# glrx (Glutaredoxin (thioltransferase)) in Danio rerio [F1QLM7]

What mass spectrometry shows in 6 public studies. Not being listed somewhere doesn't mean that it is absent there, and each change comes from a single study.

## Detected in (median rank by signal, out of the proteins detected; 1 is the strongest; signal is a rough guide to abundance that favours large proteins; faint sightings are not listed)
* testis [#390 of 1100 (1 study)]
* heart atrium [#340 of 830 (1 study)]
* endothelial cells [#570 of 2000 (1 study)]
* larval trunk [#1900 of 6800 (1 study)]
* larva [#3500 of 6000 (1 study)]

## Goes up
* whole eyes of adult zebrafish | bbs1 knockout vs wild type | quantified only in bbs1 knockout (n=4)